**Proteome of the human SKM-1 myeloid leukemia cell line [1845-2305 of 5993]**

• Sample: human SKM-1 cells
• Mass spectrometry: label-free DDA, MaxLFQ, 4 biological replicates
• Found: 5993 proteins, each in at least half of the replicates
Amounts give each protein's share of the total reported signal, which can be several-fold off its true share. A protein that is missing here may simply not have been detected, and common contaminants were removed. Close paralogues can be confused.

gene name,protein name,share (ppm)
THOC3,THO complex subunit 3,80
FHOD1,FH1/FH2 domain-containing protein 1,80
KLC1,Kinesin light chain 1,80
GCLM,Glutamate--cysteine ligase regulatory subunit,80
EPHX1,Epoxide hydrolase 1,80
COPS5,COP9 signalosome complex subunit 5,80
IMPA1,Inositol monophosphatase 1,80
SATB1,DNA-binding protein SATB1,80
ISOC1,Isochorismatase domain-containing protein 1,79
SDAD1,Protein SDA1 homolog,79
NCOR1,Nuclear receptor corepressor 1,79
NELFA,Negative elongation factor A,79
DNTTIP2,Deoxynucleotidyltransferase terminal-interacting protein 2,79
PRPS2,Ribose-phosphate pyrophosphokinase 2,79
DIDO1,Death-inducer obliterator 1,79
VPS26A,Vacuolar protein sorting-associated protein 26A,79
WDR82,WD repeat-containing protein 82,79
SLC16A1,Monocarboxylate transporter 1,79
ACTR1B,Beta-centractin,79
RFTN1,Raftlin,79
LIG1,DNA ligase 1,79
CISD2,CDGSH iron-sulfur domain-containing protein 2,79
VTA1,Vacuolar protein sorting-associated protein VTA1 homolog,78
RNF40,E3 ubiquitin-protein ligase BRE1B,78
RCN1,Reticulocalbin-1,78
ELAC2,Zinc phosphodiesterase ELAC protein 2,78
RTF1,RNA polymerase-associated protein RTF1 homolog,78
REPS1,RalBP1-associated Eps domain-containing protein 1,78
MYO5A,Unconventional myosin-Va,78
FAM50A,Protein FAM50A,78
RBM6,RNA-binding protein 6,78
UTP15,U3 small nucleolar RNA-associated protein 15 homolog,78
IK,Protein Red,78
PDLIM7,PDZ and LIM domain protein 7,78
TATDN1,Deoxyribonuclease TATDN1,78
NDC80,Kinetochore protein NDC80 homolog,78
TMCO1,Calcium load-activated calcium channel,77
SNRPC,U1 small nuclear ribonucleoprotein C,77
WDFY4,WD repeat- and FYVE domain-containing protein 4,77
PDLIM2,PDZ and LIM domain protein 2,77
FAM98B,Protein FAM98B,77
PAF1,RNA polymerase II-associated factor 1 homolog,77
CLTB,Clathrin light chain B,77
ATP6V0D1,V-type proton ATPase subunit d 1,77
LNPEP,Leucyl-cystinyl aminopeptidase,77
TFB2M,"Dimethyladenosine transferase 2, mitochondrial",77
CZIB,CXXC motif containing zinc binding protein,77
PSMB6,Proteasome subunit beta type-6,77
LGALS9,Galectin-9,77
PMM2,Phosphomannomutase 2,77
ATP5ME,"ATP synthase F(0) complex subunit e, mitochondrial",77
UBQLN4,Ubiquilin-4,76
GATAD2A,Transcriptional repressor p66-alpha,76
SETX,Probable helicase senataxin,76
GMDS,"GDP-mannose 4,6 dehydratase",76
ZW10,Centromere/kinetochore protein zw10 homolog,76
GFUS,GDP-L-fucose synthase,76
ATP13A1,Endoplasmic reticulum transmembrane helix translocase,76
RTN1,Reticulon-1,76
MRPS9,Small ribosomal subunit protein uS9m,76
UTRN,Utrophin,76
LY75,Lymphocyte antigen 75,75
NDUFS6,"NADH dehydrogenase [ubiquinone] iron-sulfur protein 6, mitochondrial",75
THOC5,THO complex subunit 5,75
COX7C,"Cytochrome c oxidase subunit 7C, mitochondrial",75
TUBA1C,Tubulin alpha-1C chain,75
CSTF1,Cleavage stimulation factor subunit 1,75
NUP62,Nuclear pore glycoprotein p62,75
RAE1,mRNA export factor RAE1,75
CHCHD2/CHCHD2P9,Coiled-coil-helix-coiled-coil-helix domain-containing protein 2,75
ASAP1,"Arf-GAP with SH3 domain, ANK repeat and PH domain-containing protein 1",75
RNF20,E3 ubiquitin-protein ligase BRE1A,75
UBE2E2,Ubiquitin-conjugating enzyme E2 E2,75
ARL6IP5,PRA1 family protein 3,74
LAMTOR1,Ragulator complex protein LAMTOR1,74
FRYL,Protein furry homolog-like,74
ZNRD2,Protein ZNRD2,74
GIT2,ARF GTPase-activating protein GIT2,74
HMGCS1,"Hydroxymethylglutaryl-CoA synthase, cytoplasmic",74
PELP1,"Proline-, glutamic acid- and leucine-rich protein 1",74
PLOD3,Multifunctional procollagen lysine hydroxylase and glycosyltransferase LH3,74
MRPS2,Small ribosomal subunit protein uS2m,74
CPNE3,Copine-3,74
SPAG9,C-Jun-amino-terminal kinase-interacting protein 4,74
ADNP,Activity-dependent neuroprotector homeobox protein,74
ACBD3,Golgi resident protein GCP60,74
MAP1S,Microtubule-associated protein 1S,74
DNAJC2,DnaJ homolog subfamily C member 2,74
NSUN5,28S rRNA (cytosine-C(5))-methyltransferase,73
GM2A,Ganglioside GM2 activator,73
IDH3G,"Isocitrate dehydrogenase [NAD] subunit gamma, mitochondrial",73
FANCD2,Fanconi anemia group D2 protein,73
DYNC2H1,Cytoplasmic dynein 2 heavy chain 1,73
PRPSAP2,Phosphoribosyl pyrophosphate synthase-associated protein 2,73
PDHX,"Pyruvate dehydrogenase protein X component, mitochondrial",73
AGO2,Protein argonaute-2,73
ZC3H18,Zinc finger CCCH domain-containing protein 18,73
MGST1,Microsomal glutathione S-transferase 1,73
PPP1R8,Nuclear inhibitor of protein phosphatase 1,73
ERAP1,Endoplasmic reticulum aminopeptidase 1,73
SNRPF,Small nuclear ribonucleoprotein F,73
DFFA,DNA fragmentation factor subunit alpha,73
NDUFS7,"NADH dehydrogenase [ubiquinone] iron-sulfur protein 7, mitochondrial",73
GYS1,"Glycogen [starch] synthase, muscle",73
SRGAP2,SLIT-ROBO Rho GTPase-activating protein 2,73
TRAPPC3,Trafficking protein particle complex subunit 3,73
AFDN,Afadin,72
MIX23,Protein MIX23,72
UBE2O,(E3-independent) E2 ubiquitin-conjugating enzyme,72
NIPSNAP2,Protein NipSnap homolog 2,72
UFM1,Ubiquitin-fold modifier 1,72
DYNC1I2,Cytoplasmic dynein 1 intermediate chain 2,72
TONSL,Tonsoku-like protein,72
H1-0,Histone H1.0,72
COQ8A,"Atypical kinase COQ8A, mitochondrial",72
RPAP3,RNA polymerase II-associated protein 3,72
PDIA5,Protein disulfide-isomerase A5,72
GNL2,Nucleolar GTP-binding protein 2,72
BRD3,Bromodomain-containing protein 3,72
UBQLN1,Ubiquilin-1,72
PAFAH1B1,Platelet-activating factor acetylhydrolase IB subunit beta,72
CTBP2,C-terminal-binding protein 2,72
UBA5,Ubiquitin-like modifier-activating enzyme 5,72
METTL13,eEF1A lysine and N-terminal methyltransferase,72
CASP3,Caspase-3,72
VAPB,Vesicle-associated membrane protein-associated protein B/C,72
DHODH,"Dihydroorotate dehydrogenase (quinone), mitochondrial",72
WDR5,WD repeat-containing protein 5,72
TBC1D1,TBC1 domain family member 1,71
CARM1,Histone-arginine methyltransferase CARM1,71
MT2A/MT1G,Metallothionein-2,71
PUS1,Pseudouridylate synthase 1 homolog,71
IGFBP2,Insulin-like growth factor-binding protein 2,71
QKI,KH domain-containing RNA-binding protein QKI,71
RCN2,Reticulocalbin-2,71
SCAMP2,Secretory carrier-associated membrane protein 2,71
YKT6,Synaptobrevin homolog YKT6,71
ARRB1,Beta-arrestin-1,71
CCDC6,Coiled-coil domain-containing protein 6,71
STAT5A,Signal transducer and activator of transcription 5A,71
GPD1L,Glycerol-3-phosphate dehydrogenase 1-like protein,71
NUP188,Nucleoporin NUP188,70
RPL37A,Ribosomal protein L37a,70
DDX10,Probable ATP-dependent RNA helicase DDX10,70
PPIE,Peptidyl-prolyl cis-trans isomerase E,70
SIPA1,Signal-induced proliferation-associated protein 1,70
STAU1,Double-stranded RNA-binding protein Staufen homolog 1,70
PIGS,GPI-anchor transamidase component PIGS,70
GLB1,Beta-galactosidase,70
IVD,"Isovaleryl-CoA dehydrogenase, mitochondrial",70
NHP2,H/ACA ribonucleoprotein complex subunit 2,70
TSR1,Pre-rRNA-processing protein TSR1 homolog,70
PDCL3,Phosducin-like protein 3,70
VWA8,von Willebrand factor A domain-containing protein 8,70
MRPS23,Small ribosomal subunit protein mS23,70
HDAC2,Histone deacetylase 2,70
CNPY2,Protein canopy homolog 2,70
SFXN3,Sideroflexin-3,69
HERC4,Probable E3 ubiquitin-protein ligase HERC4,69
GMPPA,Mannose-1-phosphate guanylyltransferase regulatory subunit alpha,69
RBM17,Splicing factor 45,69
DDX50,ATP-dependent RNA helicase DDX50,69
NIPBL,Nipped-B-like protein,69
PPP1R9B,Neurabin-2,69
PPIL1,Peptidyl-prolyl cis-trans isomerase-like 1,69
SKIC3,Superkiller complex protein 3,69
GCLC,Glutamate--cysteine ligase catalytic subunit,69
NELFCD,Negative elongation factor C/D,69
DOCK11,Dedicator of cytokinesis protein 11,69
SCAMP1,Secretory carrier-associated membrane protein 1,69
DENND3,DENN domain-containing protein 3,69
CD99,CD99 antigen,69
SPC24,Kinetochore protein Spc24,69
GRIPAP1,GRIP1-associated protein 1,69
NCOA5,Nuclear receptor coactivator 5,69
DDX47,Probable ATP-dependent RNA helicase DDX47,68
LSM3,U6 snRNA-associated Sm-like protein LSm3,68
PARN,Poly(A)-specific ribonuclease PARN,68
SPECC1,Cytospin-B,68
LUZP1,Leucine zipper protein 1,68
GLA,Alpha-galactosidase A,68
CLASP1,CLIP-associating protein 1,68
DDRGK1,DDRGK domain-containing protein 1,68
PREB,Guanine nucleotide-exchange factor SEC12,68
BIN1,Myc box-dependent-interacting protein 1,68
ADGRE5,Adhesion G protein-coupled receptor E5,68
REXO2,"Oligoribonuclease, mitochondrial",68
TLN2,Talin-2,68
ETHE1,"Persulfide dioxygenase ETHE1, mitochondrial",68
ATP5MK,"ATP synthase F(0) complex subunit k, mitochondrial",68
RELA,RELA protein,68
KIF15,Kinesin-like protein KIF15,68
BAZ1A,Bromodomain adjacent to zinc finger domain protein 1A,68
MRPS18A,Large ribosomal subunit protein mL66,68
CLIC4,Chloride intracellular channel protein 4,68
FHL1,Four and a half LIM domains protein 1,67
AGK,"Acylglycerol kinase, mitochondrial",67
UTP4,U3 small nucleolar RNA-associated protein 4 homolog,67
LAMTOR5,Ragulator complex protein LAMTOR5,67
SMPD4,Sphingomyelin phosphodiesterase 4,67
FKBP8,Peptidyl-prolyl cis-trans isomerase FKBP8,67
FKBP2,Peptidyl-prolyl cis-trans isomerase FKBP2,67
PSTPIP2,Proline-serine-threonine phosphatase-interacting protein 2,67
ASH2L,Set1/Ash2 histone methyltransferase complex subunit ASH2,67
MSRA,Mitochondrial peptide methionine sulfoxide reductase,67
GTPBP1,GTP-binding protein 1,67
BCAS2,Pre-mRNA-splicing factor SPF27,67
PGP,Glycerol-3-phosphate phosphatase,67
NDUFA9,"NADH dehydrogenase [ubiquinone] 1 alpha subcomplex subunit 9, mitochondrial",67
RBBP6,E3 ubiquitin-protein ligase RBBP6,67
CHMP1A,Charged multivesicular body protein 1a,67
NAGA,Alpha-N-acetylgalactosaminidase,67
MAP7D1,MAP7 domain-containing protein 1,67
PLOD1,"Procollagen-lysine,2-oxoglutarate 5-dioxygenase 1",67
COPS7B,COP9 signalosome complex subunit 7b,67
FNTA,Protein farnesyltransferase/geranylgeranyltransferase type-1 subunit alpha,67
GEMIN4,Gem-associated protein 4,67
PIK3R1,Phosphatidylinositol 3-kinase regulatory subunit alpha,67
CDK5RAP3,CDK5 regulatory subunit-associated protein 3,67
TBL2,Transducin beta-like protein 2,67
AARSD1,Alanyl-tRNA editing protein Aarsd1,67
GNAS,Guanine nucleotide-binding protein G(s) subunit alpha isoforms short,67
FAM107B,Protein FAM107B,67
GUSB,Beta-glucuronidase,67
ROCK2,Rho-associated protein kinase 2,67
WIPF1,WAS/WASL-interacting protein family member 1,67
FRG1,Protein FRG1,67
TOMM5,Mitochondrial import receptor subunit TOM5 homolog,67
POLR1B,DNA-directed RNA polymerase I subunit RPA2,66
CWC22,Pre-mRNA-splicing factor CWC22 homolog,66
FLOT1,Flotillin-1,66
CTNNBL1,Beta-catenin-like protein 1,66
ALCAM,CD166 antigen,66
DYNLL1,"Dynein light chain 1, cytoplasmic",66
MRPL13,Large ribosomal subunit protein uL13m,66
MAPRE2,Microtubule-associated protein RP/EB family member 2,66
UBL5,Ubiquitin-like protein 5,66
MRPL44,Large ribosomal subunit protein mL44,66
ORC2,Origin recognition complex subunit 2,66
PCYT1A,Choline-phosphate cytidylyltransferase A,66
PSMG1,Proteasome assembly chaperone 1,66
LRRC8C,Volume-regulated anion channel subunit LRRC8C,66
DHCR24,Delta(24)-sterol reductase,66
ANKHD1,Ankyrin repeat and KH domain-containing protein 1,66
AKAP8,A-kinase anchor protein 8,66
GOLPH3,Golgi phosphoprotein 3,66
NUSAP1,Nucleolar and spindle-associated protein 1,66
OGFOD1,Prolyl 3-hydroxylase OGFOD1,65
MRPL15,Large ribosomal subunit protein uL15m,65
THYN1,Thymocyte nuclear protein 1,65
FAM136A,Protein FAM136A,65
AHCYL1,S-adenosylhomocysteine hydrolase-like protein 1,65
GNL3L,Guanine nucleotide-binding protein-like 3-like protein,65
GALNT7,N-acetylgalactosaminyltransferase 7,65
RBM26,RNA-binding protein 26,65
DGKZ,Diacylglycerol kinase zeta,65
RRP15,RRP15-like protein,65
LAS1L,Ribosomal biogenesis protein LAS1L,65
TNS3,Tensin-3,65
FAM162A,Protein FAM162A,65
TGOLN2,Trans-Golgi network integral membrane protein 2,65
SSR3,Translocon-associated protein subunit gamma,65
ACTR1A,Alpha-centractin,65
STAG1,Cohesin subunit SA-1,65
GIT1,ARF GTPase-activating protein GIT1,65
ZFR,Zinc finger RNA-binding protein,65
DDX20,Probable ATP-dependent RNA helicase DDX20,65
MPHOSPH10,U3 small nucleolar ribonucleoprotein protein MPP10,65
LPCAT1,Lysophosphatidylcholine acyltransferase 1,65
PPIL3,Peptidyl-prolyl cis-trans isomerase-like 3,65
THUMPD1,THUMP domain-containing protein 1,64
MLKL,Mixed lineage kinase domain-like protein,64
UBLCP1,Ubiquitin-like domain-containing CTD phosphatase 1,64
BIN2,Bridging integrator 2,64
UAP1,UDP-N-acetylhexosamine pyrophosphorylase,64
MGST3,"Glutathione S-transferase 3, mitochondrial",64
RBM34,RNA-binding protein 34,64
OXA1L,Mitochondrial inner membrane protein OXA1L,64
PAXX,Protein PAXX,64
IPO11,Importin-11,64
UGDH,UDP-glucose 6-dehydrogenase,64
MRI1,Methylthioribose-1-phosphate isomerase,64
RALA,Ras-related protein Ral-A,64
LRCH4,Leucine-rich repeat and calponin homology domain-containing protein 4,64
INTS1,Integrator complex subunit 1,64
PSMB4,Proteasome subunit beta type-4,64
DPF2,Zinc finger protein ubi-d4,63
TTF2,Transcription termination factor 2,63
PHF3,PHD finger protein 3,63
EXOSC8,Exosome complex component RRP43,63
TRAPPC8,Trafficking protein particle complex subunit 8,63
FLI1,Friend leukemia integration 1 transcription factor,63
KIFC1,Kinesin-like protein KIFC1,63
GCDH,"Glutaryl-CoA dehydrogenase, mitochondrial",63
CPPED1,Serine/threonine-protein phosphatase CPPED1,63
ACSL3,Fatty acid CoA ligase Acsl3,63
PHKB,Phosphorylase b kinase regulatory subunit beta,63
TERF2IP,Telomeric repeat-binding factor 2-interacting protein 1,63
THOC1,THO complex subunit 1,63
EIF4G3,Eukaryotic translation initiation factor 4 gamma 3,63
WDR75,WD repeat-containing protein 75,63
CMBL,Carboxymethylenebutenolidase homolog,63
STUB1,E3 ubiquitin-protein ligase CHIP,63
SPATS2L,SPATS2-like protein,63
UTP6,U3 small nucleolar RNA-associated protein 6 homolog,63
CTCF,Transcriptional repressor CTCF,63
GTF2F1,General transcription factor IIF subunit 1,63
PLK1,Serine/threonine-protein kinase PLK1,63
RP2,Protein XRP2,63
VPS52,Vacuolar protein sorting-associated protein 52 homolog,63
PSMB10,Proteasome subunit beta type-10,63
CD300A,CMRF35-like molecule 8,63
CGGBP1,CGG triplet repeat-binding protein 1,62
TYMP,Thymidine phosphorylase,62
TTC4,Tetratricopeptide repeat protein 4,62
TACC1,Transforming acidic coiled-coil-containing protein 1,62
ANKRD44,Serine/threonine-protein phosphatase 6 regulatory ankyrin repeat subunit B,62
USP47,Ubiquitin carboxyl-terminal hydrolase 47,62
PEX19/DCAF8,Peroxisomal biogenesis factor 19,62
POLR2H,"DNA-directed RNA polymerases I, II, and III subunit RPABC3",62
CD33,Myeloid cell surface antigen CD33,62
KIF22,Kinesin-like protein KIF22,62
HSPA14,Heat shock 70 kDa protein 14,62
FOXK1,Forkhead box protein K1,62
COMMD9,COMM domain-containing protein 9,62
FUCA1,Tissue alpha-L-fucosidase,62
RPIA,Ribose-5-phosphate isomerase,62
CHD1,Chromodomain-helicase-DNA-binding protein 1,62
NELFB,Negative elongation factor B,62
RBM22,Pre-mRNA-splicing factor RBM22,62
RANBP3,Ran-binding protein 3,62
IKBKG,NF-kappa-B essential modulator,62
DCAF13,DDB1- and CUL4-associated factor 13,62
LRP2,Low-density lipoprotein receptor-related protein 2,62
PXK,PX domain-containing protein kinase-like protein,62
HAGH,"Hydroxyacylglutathione hydrolase, mitochondrial",62
HELLS,Lymphoid-specific helicase,62
SIRPA,Tyrosine-protein phosphatase non-receptor type substrate 1,62
DR1,Protein Dr1,62
PPP1R2/PPP1R2B,Protein phosphatase inhibitor 2,62
POLRMT,"DNA-directed RNA polymerase, mitochondrial",61
RPRD1B,Regulation of nuclear pre-mRNA domain-containing protein 1B,61
SEC24D,Protein transport protein Sec24D,61
GPATCH4,G patch domain-containing protein 4,61
VCPIP1,Deubiquitinating protein VCPIP1,61
ASL,Argininosuccinate lyase,61
HINT2,Adenosine 5'-monophosphoramidase HINT2,61
NDUFAB1,"Acyl carrier protein, mitochondrial",61
EXOSC6,Exosome complex component MTR3,61
ZMYM3,Zinc finger MYM-type protein 3,61
GLYR1,Cytokine-like nuclear factor N-PAC,61
DAP,Death-associated protein 1,61
SLC4A1AP,Kanadaptin,61
MRPS34,Small ribosomal subunit protein mS34,61
ZC3H7A,Zinc finger CCCH domain-containing protein 7A,61
CDKN2AIP,CDKN2A-interacting protein,60
ASF1B,Histone chaperone ASF1B,60
SEC11A,Signal peptidase complex catalytic subunit SEC11A,60
IPCEF1,Interactor protein for cytohesin exchange factors 1,60
SPCS3,Signal peptidase complex subunit 3,60
HEBP2,Heme-binding protein 2,60
SMAP,Small acidic protein,60
MESD,LRP chaperone MESD,60
PSMD9,26S proteasome non-ATPase regulatory subunit 9,60
DPM1,Dolichol-phosphate mannosyltransferase subunit 1,60
GOLIM4,Golgi integral membrane protein 4,60
CBX1,Chromobox protein homolog 1,60
CBR1,Carbonyl reductase [NADPH] 1,60
KYAT3,Kynurenine--oxoglutarate transaminase 3,60
POLD2,DNA polymerase delta subunit 2,60
TFG,Protein TFG,60
NDUFAF4,NADH dehydrogenase [ubiquinone] 1 alpha subcomplex assembly factor 4,60
BICD2,Protein bicaudal D homolog 2,60
CISD1,CDGSH iron-sulfur domain-containing protein 1,60
PRKCB,Protein kinase C beta type,60
SNX6,Sorting nexin-6,60
MACROD1,ADP-ribose glycohydrolase MACROD1,60
PTPN7,Tyrosine-protein phosphatase non-receptor type 7,59
BAG3,BAG family molecular chaperone regulator 3,59
DST,Dystonin,59
LSM7,U6 snRNA-associated Sm-like protein LSm7,59
RIOK1,Serine/threonine-protein kinase RIO1,59
ATP2A3,Sarcoplasmic/endoplasmic reticulum calcium ATPase 3,59
BRCC3,Lys-63-specific deubiquitinase BRCC36,59
PCYT2,Ethanolamine-phosphate cytidylyltransferase,59
PHF6,PHD finger protein 6,59
UBE2T,Ubiquitin-conjugating enzyme E2 T,59
MRPL1,Large ribosomal subunit protein uL1m,59
TELO2,Telomere length regulation protein TEL2 homolog,59
F5H0B0,,59
PRKRA,Interferon-inducible double-stranded RNA-dependent protein kinase activator A,59
FLAD1,FAD synthase,59
PPAN,Suppressor of SWI4 1 homolog,59
MICOS13,MICOS complex subunit MIC13,59
TAP2,Antigen peptide transporter 2,59
MTR,Methionine synthase,59
LARP7,La-related protein 7,59
INPPL1,"Phosphatidylinositol 3,4,5-trisphosphate 5-phosphatase 2",59
TMX2,Thioredoxin-related transmembrane protein 2,59
NDUFA13,NADH dehydrogenase [ubiquinone] 1 alpha subcomplex subunit 13,59
AGFG1,Arf-GAP domain and FG repeat-containing protein 1,58
FAF1,FAS-associated factor 1,58
EIF2B3,Translation initiation factor eIF2B subunit gamma,58
DCUN1D1,DCN1-like protein 1,58
ATL2,Atlastin-2,58
SNAP29,Synaptosomal-associated protein 29,58
LAT2,Linker for activation of T-cells family member 2,58
BRK1,Protein BRICK1,58
SLC27A2,Long-chain fatty acid transport protein 2,58
RASA3,Ras GTPase-activating protein 3,58
OSBPL8,Oxysterol-binding protein-related protein 8,58
P3H1,Prolyl 3-hydroxylase 1,58
PAIP1,Polyadenylate-binding protein-interacting protein 1,58
DDAH1,"N(G),N(G)-dimethylarginine dimethylaminohydrolase 1",58
IDI1,Isopentenyl-diphosphate Delta-isomerase 1,58
SAR1B,Small COPII coat GTPase SAR1B,58
PHRF1,PHD and RING finger domain-containing protein 1,57
ARHGAP15,Rho GTPase-activating protein 15,57
RRP7A,Ribosomal RNA-processing protein 7 homolog A,57
DDI2,Protein DDI1 homolog 2,57
DHX36,ATP-dependent DNA/RNA helicase DHX36,57
RETSAT,"All-trans-retinol 13,14-reductase",57
MLEC,Malectin,57
OTUD6B,Deubiquitinase OTUD6B,57
EIF2B1,Translation initiation factor eIF2B subunit alpha,57
NUBP2,Cytosolic Fe-S cluster assembly factor NUBP2,57
EMG1,Ribosomal RNA small subunit methyltransferase NEP1,57
ST14,Suppressor of tumorigenicity 14 protein,57
CAPN2,Calpain-2 catalytic subunit,57
GTF3C4,General transcription factor 3C polypeptide 4,57
PSME3IP1,PSME3-interacting protein,57
EXOSC9,Exosome complex component RRP45,57
CERS2,Ceramide synthase 2,57
AZU1,Azurocidin,57
NEK7,Serine/threonine-protein kinase Nek7,57
STAMBP,STAM-binding protein,57
GPHN,Gephyrin,57
NIF3L1,NIF3-like protein 1,57
WDR26,WD repeat-containing protein 26,57
SAMSN1,SAM domain-containing protein SAMSN-1,57
UTP18,U3 small nucleolar RNA-associated protein 18 homolog,57
POLR2C,DNA-directed RNA polymerase II subunit RPB3,57
TFIP11,Tuftelin-interacting protein 11,57
KEAP1,Kelch-like ECH-associated protein 1,56
LYST,Lysosomal-trafficking regulator,56
AKAP1,"A-kinase anchor protein 1, mitochondrial",56
TXLNG,Gamma-taxilin,56
ARPP19,cAMP-regulated phosphoprotein 19,56
CIP2A,Protein CIP2A,56
ACOT13,Acyl-coenzyme A thioesterase 13,56
BCKDHA,"2-oxoisovalerate dehydrogenase subunit alpha, mitochondrial",56
DHX29,ATP-dependent RNA helicase DHX29,56
PLS1,Plastin-1,56
HPDL,4-hydroxyphenylpyruvate dioxygenase-like protein,56
ALDH3A2,Aldehyde dehydrogenase family 3 member A2,56
VIRMA,Protein virilizer homolog,56
PPP2R5D,Serine/threonine-protein phosphatase 2A 56 kDa regulatory subunit delta isoform,56
TRMT1,tRNA (guanine(26)-N(2))-dimethyltransferase,56
DRAP1,Dr1-associated corepressor,56
CBS,Cystathionine beta-synthase,56
MEPCE,7SK snRNA methylphosphate capping enzyme,56